**Plasmodium falciparum SNARE protein, putative (PF3D7_1303200.1)**

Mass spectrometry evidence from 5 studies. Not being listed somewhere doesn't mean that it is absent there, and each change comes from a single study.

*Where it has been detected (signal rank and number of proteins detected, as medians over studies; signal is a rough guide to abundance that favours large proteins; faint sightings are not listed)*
- gametocytes; rank 560 of 4300 (1 study)
- stage V gametocytes; rank 720 of 2300 (1 study)
- cultured cells; rank 960 of 3800 (2 studies, 740 to 1200)
- asexual blood stage (Plasmodium falciparum with Homo sapiens); rank 1900 of 5900 (1 study)

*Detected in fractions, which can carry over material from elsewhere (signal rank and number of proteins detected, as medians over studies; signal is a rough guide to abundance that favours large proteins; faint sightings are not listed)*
- gametocytes, 45-60% sucrose fraction; rank 78 of 1700 (1 study)
- gametocytes, 35-45% sucrose fraction; rank 89 of 1700 (1 study)
- gametocytes, 25-35% sucrose fraction; rank 120 of 1600 (1 study)